**spn-E, Probable ATP-dependent RNA helicase spindle-E, Drosophila melanogaster [Q9VF26]**

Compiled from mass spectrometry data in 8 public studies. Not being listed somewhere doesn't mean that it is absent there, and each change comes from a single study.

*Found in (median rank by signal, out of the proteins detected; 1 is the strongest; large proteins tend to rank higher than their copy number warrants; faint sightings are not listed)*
  preblastoderm embryo extract  rank 1300 of 2500 (1 study)
  S2R+ cells  rank 2900 of 4300 (1 study)

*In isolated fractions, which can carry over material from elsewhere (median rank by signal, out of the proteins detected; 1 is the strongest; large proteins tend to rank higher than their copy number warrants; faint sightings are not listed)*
  ovarian somatic cells, chromatin  rank 120 of 690 (1 study)

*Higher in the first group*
  Drosophila S2R+ cells | Virilizer knockdown vs lacZ control knockdown | 1.7-fold (n=4)
  wing imaginal discs of third-instar larvae of Drosophila melanogaster | RpS3 heterozygous mutant vs wild type | 2.3-fold (n=3)

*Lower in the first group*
  wing imaginal discs of third-instar larvae of Drosophila melanogaster | additional heterozygous Xrp1 M2-73 mutation vs RpS3 heterozygous mutant alone | 2.1-fold (n=3)

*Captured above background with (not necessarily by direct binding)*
  anti-FLAG pull-downs from Drosophila melanogaster OSCs expressing Shu-FLAG vs anti-FLAG pull-downs from Drosophila melanogaster OSCs expressing luciferase-FLAG | Shu-FLAG pull-down vs luciferase-FLAG pull-down | quantified only in Shu-FLAG (n=3)
  anti-GFP pull-downs from ovaries of transgenic Drosophila melanogaster flies | Hrp48-GFP pull-down vs GFP alone | quantified only in Hrp48 (n=3)
  anti-GFP pull-downs from ovaries of transgenic Drosophila melanogaster flies | Vasa-GFP pull-down vs GFP alone | quantified only in Vasa (n=3)
  oligo-dT polyA+ RNA pull-downs from Drosophila S2 cells | UV crosslinked vs non-crosslinked | quantified only in UV (n=3)

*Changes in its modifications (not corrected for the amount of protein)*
  K36 SUMOylation (diGly remnant on lysine) (Q9VF26): ovaries of adult Drosophila melanogaster, Ni-affinity purified and K-GG enriched | 6xHis-SUMO-TR pull-down vs wild-type control pull-down | quantified only in His-SUMO (n=3)